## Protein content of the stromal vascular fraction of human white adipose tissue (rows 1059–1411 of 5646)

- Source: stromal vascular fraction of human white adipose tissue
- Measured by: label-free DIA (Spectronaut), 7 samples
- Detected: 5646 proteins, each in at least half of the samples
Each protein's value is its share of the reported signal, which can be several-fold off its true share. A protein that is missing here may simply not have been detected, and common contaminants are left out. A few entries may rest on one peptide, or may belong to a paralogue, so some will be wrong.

Rank,Gene,Protein,Abundance (ppm),Seen in
1059,MVP,Major vault protein,110,7/7
1060,PRPF8,Pre-mRNA-processing-splicing factor 8,110,7/7
1061,NDUFV2,"NADH dehydrogenase [ubiquinone] flavoprotein 2, mitochondrial",110,7/7
1062,ITGAV,Integrin alpha-V,110,7/7
1063,USP14,Ubiquitin carboxyl-terminal hydrolase 14,110,7/7
1064,DAB2,Disabled homolog 2,110,6/7
1065,ABI1,Abl interactor 1,110,7/7
1066,HNRNPUL1,Heterogeneous nuclear ribonucleoprotein U-like protein 1,110,7/7
1067,PSMB3,Proteasome subunit beta type-3,110,7/7
1068,ORM1,Alpha-1-acid glycoprotein 1,110,7/7
1069,STMN1,Stathmin,110,7/7
1070,TBCA,Tubulin-specific chaperone A,110,7/7
1071,PYCARD,Apoptosis-associated speck-like protein containing a CARD,110,7/7
1072,DBNL,Drebrin-like protein,110,7/7
1073,FCER1G,High affinity immunoglobulin epsilon receptor subunit gamma,110,6/7
1074,RPL23,Large ribosomal subunit protein uL14,110,7/7
1075,PSMB6,Proteasome subunit beta type-6,110,7/7
1076,SURF4,Surfeit locus protein 4,110,7/7
1077,LAMC1,Laminin subunit gamma-1,110,7/7
1078,PAK2,Serine/threonine-protein kinase PAK 2,110,7/7
1079,YWHAH,14-3-3 protein eta,110,7/7
1080,EIF2S1,Eukaryotic translation initiation factor 2 subunit 1,110,7/7
1081,VKORC1L1,"Isoform of Q8N0U8, Vitamin-K-epoxide reductase (warfarin-sensitive)",110,7/7
1082,HDLBP,Vigilin,110,7/7
1083,REFSEQ:XP_585019,taurus) similar to afamin,110,7/7
1084,GPS1,COP9 signalosome complex subunit 1,110,7/7
1085,RPL24,Large ribosomal subunit protein eL24,110,7/7
1086,GPX4,Phospholipid hydroperoxide glutathione peroxidase GPX4,110,7/7
1087,SF3B3,Splicing factor 3B subunit 3,110,7/7
1088,CNDP2,Cytosolic non-specific dipeptidase,110,7/7
1089,CHMP2A,Charged multivesicular body protein 2a,110,7/7
1090,NIT2,Omega-amidase NIT2,110,7/7
1091,NIPSNAP3B,Protein NipSnap homolog 3B,110,7/7
1092,PECAM1,Platelet endothelial cell adhesion molecule,110,7/7
1093,PBXIP1,Pre-B-cell leukemia transcription factor-interacting protein 1,110,7/7
1094,BCAM,Basal cell adhesion molecule,110,7/7
1095,EEF1A2,Elongation factor 1-alpha 2,110,7/7
1096,ACAD9,"Complex I assembly factor ACAD9, mitochondrial",110,7/7
1097,PGM5,Phosphoglucomutase-like protein 5,110,7/7
1098,NDC1,Nucleoporin NDC1,110,7/7
1099,DPM1,Dolichol-phosphate mannosyltransferase subunit 1,110,7/7
1100,CYB5R1,NADH-cytochrome b5 reductase 1,110,7/7
1101,SKP1,S-phase kinase-associated protein 1,110,7/7
1102,NDUFA2,NADH dehydrogenase [ubiquinone] 1 alpha subcomplex subunit 2,110,7/7
1103,GPNMB,Transmembrane glycoprotein NMB,110,7/7
1104,GSPT1,Eukaryotic peptide chain release factor GTP-binding subunit ERF3A,110,7/7
1105,NT5E,5'-nucleotidase,110,7/7
1106,RRBP1,Ribosome-binding protein 1,110,7/7
1107,HSPB6,Heat shock protein beta-6,110,7/7
1108,LMCD1,LIM and cysteine-rich domains protein 1,110,7/7
1109,GNPDA1,Glucosamine-6-phosphate deaminase 1,110,7/7
1110,PALM,Paralemmin-1,110,7/7
1111,RPL35,Large ribosomal subunit protein uL29,110,7/7
1112,LAMB1,Laminin subunit beta-1,110,7/7
1113,DSTN,Destrin,110,7/7
1114,CTBP1,C-terminal-binding protein 1,110,7/7
1115,CTSC,Dipeptidyl peptidase 1,110,7/7
1116,EIF3K,Eukaryotic translation initiation factor 3 subunit K,110,7/7
1117,C3,Complement C3,110,7/7
1118,PLP2,Proteolipid protein 2,110,7/7
1119,IPO5,Importin-5,110,7/7
1120,NASP,Nuclear autoantigenic sperm protein,110,7/7
1121,GFUS,GDP-L-fucose synthase,110,7/7
1122,TM7SF2,Delta(14)-sterol reductase TM7SF2,110,7/7
1123,PSMB8,Proteasome subunit beta type-8,110,7/7
1124,RARS1,"Arginine--tRNA ligase, cytoplasmic",110,7/7
1125,AFM,Afamin,110,6/7
1126,RPL17,Large ribosomal subunit protein uL22,100,7/7
1127,CDC37,Hsp90 co-chaperone Cdc37,100,7/7
1128,ACTBL2,Beta-actin-like protein 2,100,7/7
1129,MYO1F,Unconventional myosin-If,100,7/7
1130,NFIB,Nuclear factor 1 B-type,100,7/7
1131,TSPAN9,Tetraspanin-9,100,6/7
1132,C1QBP,"Complement component 1 Q subcomponent-binding protein, mitochondrial",100,7/7
1133,ATG101,Autophagy-related protein 101,100,6/7
1134,CNN2,Calponin-2,100,7/7
1135,CNP,"2',3'-cyclic-nucleotide 3'-phosphodiesterase",100,7/7
1136,PSMC3,26S proteasome regulatory subunit 6A,100,7/7
1137,ACO1,Cytoplasmic aconitate hydratase,100,7/7
1138,NPL,N-acetylneuraminate lyase,100,7/7
1139,PRKAR2A,cAMP-dependent protein kinase type II-alpha regulatory subunit,100,7/7
1140,PROS1,Vitamin K-dependent protein S,100,7/7
1141,SCARB2,Lysosome membrane protein 2,100,7/7
1142,SACM1L,Phosphatidylinositol-3-phosphatase SAC1,100,7/7
1143,PSMD1,26S proteasome non-ATPase regulatory subunit 1,100,7/7
1144,ARHGEF11,Rho guanine nucleotide exchange factor 11,100,6/7
1145,PSMD4,26S proteasome non-ATPase regulatory subunit 4,100,7/7
1146,MFSD10,Major facilitator superfamily domain-containing protein 10,100,7/7
1147,DPP7,Dipeptidyl peptidase 2,100,7/7
1148,DIAPH2,Protein diaphanous homolog 2,100,7/7
1149,SNX11,Sorting nexin-11,100,6/7
1150,ABCA8,ABC-type organic anion transporter ABCA8,100,7/7
1151,ITGB2,"Isoform of P05107, Integrin beta",100,7/7
1152,COL4A1,Collagen alpha-1(IV) chain,100,7/7
1153,ILVBL,2-hydroxyacyl-CoA lyase 2,100,7/7
1154,COLGALT1,Procollagen galactosyltransferase 1,100,7/7
1155,CAB39,Calcium-binding protein 39,100,7/7
1156,SHMT2,"Serine hydroxymethyltransferase, mitochondrial",100,7/7
1157,AFG3L2,Mitochondrial inner membrane m-AAA protease component AFG3L2,100,7/7
1158,FYN,Tyrosine-protein kinase Fyn,100,7/7
1159,SWAP70,Switch-associated protein 70,100,7/7
1160,SEC31A,"Isoform of O94979, WD_REPEATS_REGION domain-containing protein",100,7/7
1161,STING1,Stimulator of interferon genes protein,100,7/7
1162,PALM2AKAP2,PALM2-AKAP2 fusion protein,100,7/7
1163,PSMB9,Proteasome subunit beta type-9,100,7/7
1164,SCARB1,Scavenger receptor class B member 1,100,7/7
1165,MRC2,C-type mannose receptor 2,100,7/7
1166,MACROH2A2,Core histone macro-H2A.2,100,7/7
1167,GIMAP1-GIMAP5,"GIMAP1-GIMAP5 readthrough, GIMAP1-GIMAP5 readthrough",100,7/7
1168,CSNK2A1,Casein kinase II subunit alpha,100,7/7
1169,RCN1,Reticulocalbin-1,100,7/7
1170,QDPR,Dihydropteridine reductase,100,7/7
1171,LPCAT3,Lysophospholipid acyltransferase 5,100,7/7
1172,PPP1R7,Protein phosphatase 1 regulatory subunit 7,100,7/7
1173,PGLYRP1,Peptidoglycan recognition protein 1,100,6/7
1174,APOOL,MICOS complex subunit MIC27,100,7/7
1175,TTR,Transthyretin,100,7/7
1176,SGCB,Beta-sarcoglycan,99,7/7
1177,RSU1,Ras suppressor protein 1,99,7/7
1178,LONP1,"Lon protease homolog, mitochondrial",99,7/7
1179,LAMA2,Laminin subunit alpha-2,99,7/7
1180,AQP1,Aquaporin-1,99,7/7
1181,SNX1,Sorting nexin-1,99,7/7
1182,ERGIC1,Endoplasmic reticulum-Golgi intermediate compartment protein 1,99,7/7
1183,CHAD,Chondroadherin,99,7/7
1184,HDHD2,Haloacid dehalogenase-like hydrolase domain-containing protein 2,99,7/7
1185,SLC27A3,Long-chain fatty acid transport protein 3,99,7/7
1186,SNAP23,Synaptosomal-associated protein 23,99,7/7
1187,ENSEMBL:ENSBTAP00000031900,taurus) 121 kDa protein,99,7/7
1188,NAV3,Neuron navigator 3,99,7/7
1189,CARHSP1,Calcium-regulated heat-stable protein 1,99,7/7
1190,CHIT1,Chitotriosidase-1,99,7/7
1191,CYB5B,Cytochrome b5 type B,98,7/7
1192,GPD1,"Glycerol-3-phosphate dehydrogenase [NAD(+)], cytoplasmic",98,7/7
1193,MT-ND1,NADH-ubiquinone oxidoreductase chain 1,98,6/7
1194,CTNNB1,Catenin beta-1,98,7/7
1195,ATL3,Atlastin-3,98,7/7
1196,ME1,NADP-dependent malic enzyme,98,7/7
1197,SULT1A1,Sulfotransferase 1A1,98,7/7
1198,STAT3,Signal transducer and activator of transcription 3,98,7/7
1199,ECHDC3,"Enoyl-CoA hydratase domain-containing protein 3, mitochondrial",98,6/7
1200,ABHD10,"Palmitoyl-protein thioesterase ABHD10, mitochondrial",97,7/7
1201,ARL8A,ADP-ribosylation factor-like protein 8A,97,7/7
1202,MFAP4,Microfibril-associated glycoprotein 4,97,7/7
1203,HNRNPH3,Heterogeneous nuclear ribonucleoprotein H3,97,7/7
1204,CLINT1,Clathrin interactor 1,97,7/7
1205,LAMTOR3,Ragulator complex protein LAMTOR3,97,6/7
1206,CACNA2D1,Voltage-dependent calcium channel subunit alpha-2/delta-1,97,7/7
1207,SEC61B,Protein transport protein Sec61 subunit beta,97,7/7
1208,NFIA,Nuclear factor 1 A-type,97,7/7
1209,LAMA5,Laminin subunit alpha-5,97,7/7
1210,ENSG00000276612,"ENSG00000276612 readthrough, Utp12 domain-containing protein",97,7/7
1211,NOP56,Nucleolar protein 56,97,7/7
1212,COL3A1,Collagen alpha-1(III) chain,97,7/7
1213,PEA15,Astrocytic phosphoprotein PEA-15,97,7/7
1214,PCMT1,Protein-L-isoaspartate(D-aspartate) O-methyltransferase,96,7/7
1215,CREG1,Protein CREG1,96,6/7
1216,POR,NADPH--cytochrome P450 reductase,96,7/7
1217,G6PD,Glucose-6-phosphate 1-dehydrogenase,96,7/7
1218,NDUFA13,NADH dehydrogenase [ubiquinone] 1 alpha subcomplex subunit 13,96,7/7
1219,TMPO,"Lamina-associated polypeptide 2, isoforms beta/gamma",96,7/7
1220,SERPINF1,Pigment epithelium-derived factor,96,7/7
1221,SF3B2,Splicing factor 3B subunit 2,96,7/7
1222,ARFIP2,Arfaptin-2,96,4/7
1223,FARSA,Phenylalanine--tRNA ligase alpha subunit,95,7/7
1224,CTHRC1,"Isoform of Q96CG8, Collagen triple helix repeat-containing protein 1",95,7/7
1225,HACD2,Very-long-chain (3R)-3-hydroxyacyl-CoA dehydratase 2,95,7/7
1226,IL16,Pro-interleukin-16,95,7/7
1227,DYNLRB1,Dynein light chain roadblock-type 1,95,7/7
1228,SEC23A,Protein transport protein Sec23A,95,7/7
1229,CBR3,Carbonyl reductase [NADPH] 3,94,7/7
1230,TRAPPC3,Trafficking protein particle complex subunit 3,94,7/7
1231,RAB21,Ras-related protein Rab-21,94,7/7
1232,PSMB7,Proteasome subunit beta type-7,94,7/7
1233,ELOB,Elongin-B,94,7/7
1234,EIF3A,Eukaryotic translation initiation factor 3 subunit A,94,7/7
1235,UQCRQ,Cytochrome b-c1 complex subunit 8,94,7/7
1236,PCCA,"Propionyl-CoA carboxylase alpha chain, mitochondrial",94,7/7
1237,YARS1,"Tyrosine--tRNA ligase, cytoplasmic",93,7/7
1238,RRAS2,Ras-related protein R-Ras2,93,7/7
1239,CYFIP1,Cytoplasmic FMR1-interacting protein 1,93,7/7
1240,ESD,S-formylglutathione hydrolase,93,7/7
1241,DDX17,Probable ATP-dependent RNA helicase DDX17,93,7/7
1242,YBX3,Y-box-binding protein 3,93,7/7
1243,NIBAN1,Protein Niban 1,93,7/7
1244,PSMD6,26S proteasome non-ATPase regulatory subunit 6,93,7/7
1245,SERPINB6,Serpin B6,93,7/7
1246,ARHGEF1,Rho guanine nucleotide exchange factor 1,93,7/7
1247,CLGN,Calmegin,93,6/7
1248,ACP2,Lysosomal acid phosphatase,92,7/7
1249,JUP,Junction plakoglobin,92,7/7
1250,SPCS1,Signal peptidase complex subunit 1,92,7/7
1251,NPTN,Neuroplastin,92,7/7
1252,AK4,"Adenylate kinase 4, mitochondrial",92,7/7
1253,PSMA2,Proteasome subunit alpha type-2,92,7/7
1254,DYSF,Dysferlin,92,7/7
1255,VARS1,Valine--tRNA ligase,92,7/7
1256,RP2,Protein XRP2,92,7/7
1257,PEF1,Peflin,91,7/7
1258,PARP1,Poly [ADP-ribose] polymerase 1,91,7/7
1259,RAB5B,Ras-related protein Rab-5B,91,7/7
1260,NCF4,Neutrophil cytosol factor 4,91,7/7
1261,PLOD3,Multifunctional procollagen lysine hydroxylase and glycosyltransferase LH3,91,7/7
1262,COPS4,COP9 signalosome complex subunit 4,91,7/7
1263,NDUFB5,"NADH dehydrogenase [ubiquinone] 1 beta subcomplex subunit 5, mitochondrial",91,6/7
1264,SSB,Lupus La protein,91,7/7
1265,BDH1,"D-beta-hydroxybutyrate dehydrogenase, mitochondrial",90,7/7
1266,SYNJ1,Synaptojanin-1,90,7/7
1267,RMDN1,Regulator of microtubule dynamics protein 1,90,7/7
1268,NAGA,Alpha-N-acetylgalactosaminidase,90,7/7
1269,GPAM,"Glycerol-3-phosphate acyltransferase 1, mitochondrial",90,7/7
1270,VPS29,Vacuolar protein sorting-associated protein 29,90,7/7
1271,ACADSB,"Short/branched chain specific acyl-CoA dehydrogenase, mitochondrial",90,7/7
1272,RAB31,Ras-related protein Rab-31,90,7/7
1273,SLC43A3,Equilibrative nucleobase transporter 1,90,6/7
1274,PDCD6,Programmed cell death protein 6,90,7/7
1275,PARVA,Alpha-parvin,90,7/7
1276,SBDS,Ribosome maturation protein SBDS,89,7/7
1277,DNASE2,Deoxyribonuclease-2-alpha,89,7/7
1278,SERPINB1,Leukocyte elastase inhibitor,89,7/7
1279,TFG,"Isoform of Q92734, Protein TFG",89,7/7
1280,DNM1L,Dynamin-1-like protein,89,7/7
1281,PTPRC,Receptor-type tyrosine-protein phosphatase C,89,7/7
1282,GET4,Golgi to ER traffic protein 4 homolog,89,6/7
1283,TXNDC17,Thioredoxin domain-containing protein 17,89,7/7
1284,AARS1,"Alanine--tRNA ligase, cytoplasmic",88,7/7
1285,PDIA5,Protein disulfide-isomerase A5,88,7/7
1286,ROCK2,Rho-associated protein kinase 2,88,7/7
1287,RAB8A,Ras-related protein Rab-8A,88,7/7
1288,IVD,"Isovaleryl-CoA dehydrogenase, mitochondrial",88,7/7
1289,FKBP9,Peptidyl-prolyl cis-trans isomerase FKBP9,88,7/7
1290,ACLY,ATP-citrate synthase,88,7/7
1291,CLTA,Clathrin light chain A,88,7/7
1292,VAMP5,Vesicle-associated membrane protein 5,88,7/7
1293,EML1,Echinoderm microtubule-associated protein-like 1,88,7/7
1294,AP3B1,AP-3 complex subunit beta-1,88,7/7
1295,PTGS1,Prostaglandin G/H synthase 1,88,7/7
1296,U2AF2,Splicing factor U2AF 65 kDa subunit,88,7/7
1297,KLKB1,"Isoform of P03952, Plasma kallikrein",88,6/7
1298,ENTPD5,Nucleoside diphosphate phosphatase ENTPD5,88,6/7
1299,SMAP2,Stromal membrane-associated protein 2,88,7/7
1300,DCXR,L-xylulose reductase,88,7/7
1301,SEPTIN10,Septin-10,88,7/7
1302,TMEM256,Transmembrane protein 256,87,6/7
1303,DDAH1,"N(G),N(G)-dimethylarginine dimethylaminohydrolase 1",87,7/7
1304,ADAR,Double-stranded RNA-specific adenosine deaminase,87,7/7
1305,SFXN1,Sideroflexin-1,87,7/7
1306,CYBC1,Cytochrome b-245 chaperone 1,87,7/7
1307,PSMC6,26S proteasome regulatory subunit 10B,87,7/7
1308,SLC35A4,SLC35A4 upstream open reading frame protein,87,7/7
1309,RPS5,Small ribosomal subunit protein uS7,87,6/7
1310,PTK2,Focal adhesion kinase 1,87,7/7
1311,ENSEMBL:ENSBTAP00000016046,taurus) similar to fibulin-1 C isoform 1,87,7/7
1312,BGN,Biglycan,87,7/7
1313,OSTC,Oligosaccharyltransferase complex subunit OSTC,86,6/7
1314,BCAT2,"Branched-chain-amino-acid aminotransferase, mitochondrial",86,7/7
1315,ANP32E,Acidic leucine-rich nuclear phosphoprotein 32 family member E,86,6/7
1316,NECAP2,Adaptin ear-binding coat-associated protein 2,86,6/7
1317,TPPP3,Tubulin polymerization-promoting protein family member 3,86,7/7
1318,PPP1CC,Serine/threonine-protein phosphatase PP1-gamma catalytic subunit,86,7/7
1319,HNMT,Histamine N-methyltransferase,86,7/7
1320,MAT2B,Methionine adenosyltransferase 2 subunit beta,86,7/7
1321,GARS1,Glycine--tRNA ligase,86,7/7
1322,PSMD13,26S proteasome non-ATPase regulatory subunit 13,86,7/7
1323,KIF15,Kinesin-like protein KIF15,85,7/7
1324,EZR,Ezrin,85,7/7
1325,EPDR1,Mammalian ependymin-related protein 1,85,7/7
1326,CD99,CD99 antigen,85,7/7
1327,SPON1,Spondin-1,85,7/7
1328,UBXN1,UBX domain-containing protein 1,85,7/7
1329,PPM1F,Protein phosphatase 1F,85,7/7
1330,PCCB,"Propionyl-CoA carboxylase beta chain, mitochondrial",85,7/7
1331,ARCN1,Coatomer subunit delta,85,7/7
1332,TK2,"Thymidine kinase 2, mitochondrial",84,7/7
1333,SLC27A1,Long-chain fatty acid transport protein 1,84,7/7
1334,MOGS,Mannosyl-oligosaccharide glucosidase,84,7/7
1335,SRM,Spermidine synthase,84,7/7
1336,DIAPH1,Protein diaphanous homolog 1,84,7/7
1337,H3-3A,Histone H3.3,84,6/7
1338,HARS1,"Histidine--tRNA ligase, cytoplasmic",84,7/7
1339,PRPF19,Pre-mRNA-processing factor 19,84,7/7
1340,STX4,Syntaxin-4,84,7/7
1341,SNX6,Sorting nexin-6,84,7/7
1342,PRCP,Lysosomal Pro-X carboxypeptidase,84,7/7
1343,COL5A3,Collagen alpha-3(V) chain,84,6/7
1344,GAR1,H/ACA ribonucleoprotein complex subunit 1,84,7/7
1345,MBD3,Methyl-CpG-binding domain protein 3,84,5/7
1346,CPQ,Carboxypeptidase Q,84,7/7
1347,PNPO,Pyridoxine-5'-phosphate oxidase,84,7/7
1348,PRAF2,PRA1 family protein 2,84,7/7
1349,CLU,Clusterin,84,7/7
1350,NDUFB1,NADH dehydrogenase [ubiquinone] 1 beta subcomplex subunit 1,84,7/7
1351,ICAM3,Intercellular adhesion molecule 3,84,7/7
1352,UBE2L6,Ubiquitin/ISG15-conjugating enzyme E2 L6,83,7/7
1353,GATM,"Glycine amidinotransferase, mitochondrial",83,6/7
1354,SNRPA1,U2 small nuclear ribonucleoprotein A',83,7/7
1355,HSD17B13,17-beta-hydroxysteroid dehydrogenase 13,83,7/7
1356,RBP4,Retinol-binding protein 4,83,7/7
1357,ACTR1B,Beta-centractin,83,7/7
1358,PLBD1,Phospholipase B-like 1,83,7/7
1359,MYO1D,Unconventional myosin-Id,83,7/7
1360,CCT5,T-complex protein 1 subunit epsilon,83,7/7
1361,CCAR2,Cell cycle and apoptosis regulator protein 2,83,7/7
1362,HIBCH,"3-hydroxyisobutyryl-CoA hydrolase, mitochondrial",83,7/7
1363,GPD1L,Glycerol-3-phosphate dehydrogenase 1-like protein,83,7/7
1364,DARS1,"Aspartate--tRNA ligase, cytoplasmic",83,7/7
1365,ARL1,ADP-ribosylation factor-like protein 1,83,7/7
1366,RECQL,ATP-dependent DNA helicase Q1,83,7/7
1367,HSDL2,Hydroxysteroid dehydrogenase-like protein 2,82,7/7
1368,DDX6,Probable ATP-dependent RNA helicase DDX6,82,7/7
1369,PGM1,Phosphoglucomutase-1,82,7/7
1370,SIGLEC1,Sialoadhesin,82,7/7
1371,ARPC5L,Actin-related protein 2/3 complex subunit 5-like protein,82,7/7
1372,GIMAP4,GTPase IMAP family member 4,82,7/7
1373,MTA2,Metastasis-associated protein MTA2,82,7/7
1374,STXBP1,Syntaxin-binding protein 1,82,7/7
1375,MRPS16,Small ribosomal subunit protein bS16m,81,6/7
1376,STOML2,"Stomatin-like protein 2, mitochondrial",81,7/7
1377,RPS2,Small ribosomal subunit protein uS5,81,7/7
1378,ARHGAP18,Rho GTPase-activating protein 18,81,7/7
1379,BUB3,Mitotic checkpoint protein BUB3,81,7/7
1380,EIF3H,Eukaryotic translation initiation factor 3 subunit H,81,7/7
1381,HDAC2,Histone deacetylase 2,81,7/7
1382,PPP1CB,Serine/threonine-protein phosphatase PP1-beta catalytic subunit,81,7/7
1383,SLIRP,"SRA stem-loop-interacting RNA-binding protein, mitochondrial",81,7/7
1384,CPVL,Probable serine carboxypeptidase CPVL,81,7/7
1385,LAMTOR1,Ragulator complex protein LAMTOR1,81,7/7
1386,SCRN1,Secernin-1,81,7/7
1387,RAP2B,Ras-related protein Rap-2b,81,7/7
1388,OAS3,2'-5'-oligoadenylate synthase 3,81,6/7
1389,HNRNPA0,Heterogeneous nuclear ribonucleoprotein A0,81,7/7
1390,PON2,Serum paraoxonase/arylesterase 2,81,7/7
1391,DCTN2,Dynactin subunit 2,80,7/7
1392,UPF1,Regulator of nonsense transcripts 1,80,7/7
1393,EIF4E,Eukaryotic translation initiation factor 4E,80,7/7
1394,FCGR3B,Low affinity immunoglobulin gamma Fc region receptor III-B,80,7/7
1395,TMED2,Transmembrane emp24 domain-containing protein 2,80,7/7
1396,EFTUD2,116 kDa U5 small nuclear ribonucleoprotein component,80,7/7
1397,ILF2,Interleukin enhancer-binding factor 2,80,7/7
1398,GLOD4,Glyoxalase domain-containing protein 4,79,7/7
1399,IGKV3D-20,Immunoglobulin kappa variable 3D-20,79,5/7
1400,HLA-DPB1,"HLA class II histocompatibility antigen, DP beta 1 chain",79,7/7
1401,USP9X,Ubiquitin carboxyl-terminal hydrolase 9X,79,7/7
1402,KARS1,Lysine--tRNA ligase,79,7/7
1403,ACTR1A,Alpha-centractin,79,7/7
1404,SNRNP200,U5 small nuclear ribonucleoprotein 200 kDa helicase,79,7/7
1405,OCIAD1,OCIA domain-containing protein 1,79,7/7
1406,DTYMK,Thymidylate kinase,79,7/7
1407,ABCE1,ATP-binding cassette sub-family E member 1,79,7/7
1408,RAC3,Ras-related C3 botulinum toxin substrate 3,79,6/7
1409,SNRPB/SNRPN,Small nuclear ribonucleoprotein-associated proteins B and B',79,7/7
1410,BCL2L2,Bcl-2-like protein 2,79,7/7
1411,CYP4B1,Cytochrome P450 4B1,79,5/7